# Polar metabolites of Synechococcus sp. PCC 7002 cells extracted with methanol–chloroform and 0.4 M ammonium hydroxide

Cells of the euryhaline cyanobacterium Synechococcus sp. PCC 7002 were harvested in exponential growth by filtration and quenched in cold methanol. They were then extracted with chloroform, and 0.4 M ammonium hydroxide was added to separate the phases. The aqueous phase was analysed by reversed-phase LC-MS in negative ion mode as part of a comparison of extraction solvents for metabolites used in 13C flux studies of photosynthetic microbes.

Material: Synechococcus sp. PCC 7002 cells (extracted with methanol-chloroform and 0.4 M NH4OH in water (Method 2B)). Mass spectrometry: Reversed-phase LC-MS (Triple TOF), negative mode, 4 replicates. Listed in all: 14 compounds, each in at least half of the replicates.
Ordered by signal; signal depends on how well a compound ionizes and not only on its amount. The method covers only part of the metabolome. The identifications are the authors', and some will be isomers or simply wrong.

- Citric acid
- Myristic acid
- ATP
- Malic acid
- Aconitic acid
- ADP
- Ribulose 1,5-bisphosphate
- UDP-N-acetylmuramoyl-L-alanine
- Sucrose
- Dodecanoic acid
- ADP-glucose
- 3-Phosphoglyceric acid
- UMP
- Glutamic acid

Citrate leads the list, and the tricarboxylic acid intermediates malate and aconitate are also prominent. The carbon-fixation intermediates ribulose 1,5-bisphosphate and 3-phosphoglycerate are also detected, along with ADP-glucose and sucrose, a compatible solute that this strain can accumulate. Signal intensities in negative mode depend on ionization efficiency, so compounds cannot be ranked by true cellular amount.